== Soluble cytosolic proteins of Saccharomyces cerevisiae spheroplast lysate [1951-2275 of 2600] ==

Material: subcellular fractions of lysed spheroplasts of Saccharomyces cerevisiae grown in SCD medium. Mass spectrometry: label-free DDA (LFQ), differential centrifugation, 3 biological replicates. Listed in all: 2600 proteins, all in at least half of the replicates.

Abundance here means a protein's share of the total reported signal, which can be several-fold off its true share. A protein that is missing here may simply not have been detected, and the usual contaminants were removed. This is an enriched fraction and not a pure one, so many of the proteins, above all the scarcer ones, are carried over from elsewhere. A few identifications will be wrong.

PRM5: 13 ppm; THP2: 13 ppm; LSM8: 13 ppm; CDC13: 13 ppm; RKM3: 13 ppm; CTK3: 13 ppm; SNU23: 13 ppm; TFB6: 13 ppm; TOD6: 13 ppm; MSI1: 13 ppm; SRB6: 13 ppm; JJJ1: 13 ppm; CYK3: 13 ppm; KIP3: 13 ppm; MOT3: 13 ppm; YAP1: 13 ppm.
WHI4: 13 ppm; SNZ3/SNZ2: 13 ppm; STE50: 13 ppm; DAM1: 13 ppm; SPT23: 13 ppm; PTK2: 13 ppm; MNN2: 13 ppm; WHI2: 13 ppm; NOP19: 13 ppm; TAD3: 13 ppm; YML131W: 13 ppm; NUP1: 13 ppm; YPL108W: 13 ppm; RBS1: 13 ppm; JJJ3: 13 ppm; SNT1: 13 ppm.
LOT5: 13 ppm; HAL5: 13 ppm; SSP120: 13 ppm; ZDS2: 13 ppm; NSL1: 13 ppm; PSP1: 13 ppm; JNM1: 13 ppm; SEC22: 13 ppm; BER1: 13 ppm; HEK2: 13 ppm; ATG18: 13 ppm; PXL1: 13 ppm; TIM8: 13 ppm; FAD1: 13 ppm; REF2: 12 ppm; COG7: 12 ppm.
SSU72: 12 ppm; YTA6: 12 ppm; YKL091C: 12 ppm; PRP42: 12 ppm; SIR2: 12 ppm; CTK1: 12 ppm; KOG1: 12 ppm; FMP52: 12 ppm; SEC9: 12 ppm; PTI1: 12 ppm; HOT13: 12 ppm; SSK1: 12 ppm; CIN2: 12 ppm; APM4: 12 ppm; SWH1: 12 ppm; NUF2: 12 ppm.
TPK2: 12 ppm; GIP3: 12 ppm; UBC8: 12 ppm; PTP3: 12 ppm; FZF1: 12 ppm; SNX4: 12 ppm; APL1: 12 ppm; RCM1: 12 ppm; INP51: 12 ppm; NAT3: 12 ppm; URB2: 12 ppm; SAD1: 12 ppm; RAD53: 12 ppm; PRP31: 12 ppm; TOF1: 12 ppm; EMP24: 12 ppm.
PSF3: 12 ppm; PEX1: 12 ppm; GRR1: 12 ppm; MET14: 12 ppm; YBR062C: 12 ppm; EFM3: 12 ppm; BUR6: 12 ppm; MAK10: 12 ppm; SEC3: 12 ppm; SRB5: 12 ppm; UBP13: 11 ppm; TRS31: 11 ppm; MNN5: 11 ppm; PSH1: 11 ppm; YKL023W: 11 ppm; ARA2: 11 ppm.
NUT2: 11 ppm; RNH203: 11 ppm; PRP11: 11 ppm; IST2: 11 ppm; PEX6: 11 ppm; KRE2: 11 ppm; BMT5: 11 ppm; ATP11: 11 ppm; TFC7: 11 ppm; AVO1: 11 ppm; ECM2: 11 ppm; UTR1: 11 ppm; VID30: 11 ppm; TMA10: 11 ppm; CUS2: 11 ppm; ECM38: 11 ppm.
NMD2: 11 ppm; MVP1: 11 ppm; APC11: 11 ppm; MON1: 11 ppm; YGR237C: 11 ppm; NNR2: 11 ppm; BEM3: 11 ppm; BUL2: 11 ppm; CLA4: 11 ppm; MHT1: 11 ppm; ERV25: 11 ppm; BOI2: 11 ppm; MED11: 11 ppm; STE4: 11 ppm; SLO1: 11 ppm; CWC27: 11 ppm.
RAD7: 11 ppm; BBP1: 11 ppm; GYP1: 11 ppm; ECM4: 11 ppm; PDE1: 11 ppm; RAD18: 11 ppm; FRQ1: 10 ppm; COG6: 10 ppm; NEO1: 10 ppm; PSR2: 10 ppm; NNR1: 10 ppm; YCK2: 10 ppm; COG5: 10 ppm; PAN2: 10 ppm; PRK1: 10 ppm; VPS17: 10 ppm.
HSL1: 10 ppm; AIM6: 10 ppm; POL1: 10 ppm; UPF3: 10 ppm; BRE2: 10 ppm; YIL001W: 10 ppm; TFB4: 10 ppm; DHR2: 10 ppm; MUM2: 10 ppm; DAD1: 10 ppm; SKN7: 10 ppm; CBK1: 10 ppm; GAL11: 10 ppm; IRC5: 10 ppm; BOL1: 10 ppm; POL2: 10 ppm.
YPT10: 10 ppm; AIM9: 10 ppm; SMY1: 10 ppm; PHO23: 10 ppm; MRC1: 10 ppm; MED4: 10 ppm; RNT1: 10 ppm; GLE2: 10 ppm; SED5: 10 ppm; TDA9: 10 ppm; ZTA1: 10 ppm; FIP1: 10 ppm; YLR345W: 10 ppm; ABF1: 9.9 ppm; ARG82: 9.9 ppm; YBR197C: 9.9 ppm.
PRP28: 9.9 ppm; SYF2: 9.8 ppm; SIN4: 9.8 ppm; STU1: 9.8 ppm; SPC97: 9.8 ppm; HMG2: 9.8 ppm; NNF1: 9.8 ppm; HSH49: 9.8 ppm; STE5: 9.6 ppm; HFA1: 9.6 ppm; HSU1: 9.6 ppm; PRP21: 9.6 ppm; SGN1: 9.6 ppm; YSC84: 9.6 ppm; PDC2: 9.6 ppm; IDS2: 9.6 ppm.
VHS2: 9.6 ppm; LIN1: 9.6 ppm; CDC45: 9.5 ppm; TBF1: 9.5 ppm; ATS1: 9.5 ppm; ELG1: 9.5 ppm; PXR1: 9.5 ppm; UGA2: 9.4 ppm; GID8: 9.4 ppm; RTC5: 9.4 ppm; RIM15: 9.4 ppm; RGD1: 9.3 ppm; YGL185C: 9.3 ppm; ADD37: 9.3 ppm; RXT3: 9.2 ppm; MED7: 9.2 ppm.
SPC25: 9.2 ppm; DAT1: 9.2 ppm; CAK1: 9.2 ppm; MET3: 9.2 ppm; SNF6: 9.2 ppm; RTT102: 9.2 ppm; SSL1: 9.1 ppm; CTS1: 9.1 ppm; CPD1: 9.1 ppm; TFB3: 9.1 ppm; CUL3: 9 ppm; KTR3: 9 ppm; CRZ1: 8.9 ppm; IES4: 8.9 ppm; YJR149W: 8.9 ppm; SFP1: 8.9 ppm.
PCF11: 8.9 ppm; VHS3: 8.9 ppm; DOT6: 8.9 ppm; YSP2: 8.9 ppm; PRP5: 8.9 ppm; STE7: 8.8 ppm; AGE1: 8.8 ppm; UTH1: 8.8 ppm; RAV2: 8.7 ppm; ATG7: 8.7 ppm; SKO1: 8.7 ppm; GAT1: 8.7 ppm; YIF1: 8.7 ppm; TRI1: 8.7 ppm; HDA3: 8.6 ppm; VPS53: 8.6 ppm.
RAF1: 8.6 ppm; DLS1: 8.6 ppm; CWC24: 8.6 ppm; YIP4: 8.6 ppm; PEP8: 8.6 ppm; RBD2: 8.5 ppm; SIP1: 8.5 ppm; SLU7: 8.5 ppm; LYS14: 8.5 ppm; YMR087W: 8.5 ppm; YJR011C: 8.5 ppm; GAS5: 8.5 ppm; SNF12: 8.5 ppm; YER137C: 8.5 ppm; YLR108C: 8.5 ppm; SIF2: 8.5 ppm.
TRF5: 8.4 ppm; FRT1: 8.4 ppm; PRP9: 8.4 ppm; YDL073W: 8.4 ppm; DEP1: 8.4 ppm; YAF9: 8.4 ppm; TDA1: 8.4 ppm; TFC1: 8.4 ppm; MPP6: 8.4 ppm; GCR2: 8.4 ppm; EAF7: 8.3 ppm; VBA4: 8.3 ppm; MBP1: 8.3 ppm; MSO1: 8.2 ppm; EMP46: 8.2 ppm; BOS1: 8.2 ppm.
CUE2: 8.2 ppm; TFB2: 8.2 ppm; CCL1: 8.1 ppm; SNF8: 8.1 ppm; IES5: 8.1 ppm; YLR361C-A: 8.1 ppm; FET3: 8.1 ppm; GRX7: 8 ppm; OSH2: 8 ppm; YMR262W: 8 ppm; EDC1: 8 ppm; SOG2: 7.9 ppm; DUO1: 7.9 ppm; CDC43: 7.9 ppm; VIR1: 7.9 ppm; ERV29: 7.9 ppm.
VPS36: 7.8 ppm; SQS1: 7.8 ppm; NGR1: 7.8 ppm; PGD1: 7.8 ppm; MKS1: 7.8 ppm; SPC19: 7.8 ppm; IST3: 7.8 ppm; STB3: 7.8 ppm; SBE22: 7.7 ppm; IFH1: 7.7 ppm; APC5: 7.7 ppm; DAL81: 7.7 ppm; SPC34: 7.7 ppm; NTR2: 7.7 ppm; PZF1: 7.7 ppm; NAM2: 7.7 ppm.
DAS1: 7.6 ppm; ARP6: 7.6 ppm; AIR2: 7.6 ppm; CFD1: 7.6 ppm; VPS24: 7.6 ppm; EAF5: 7.6 ppm; IES2: 7.5 ppm; VAC14: 7.5 ppm; TRR2: 7.5 ppm; QCR6: 7.5 ppm; MSH6: 7.5 ppm; PTP1: 7.4 ppm; RSA1: 7.4 ppm; SLD5: 7.3 ppm; SPC98: 7.3 ppm; VPS15: 7.3 ppm.
PSF1: 7.2 ppm; SNF2: 7.2 ppm; DBF20: 7.2 ppm; SAP30: 7.2 ppm; PEX7: 7.2 ppm.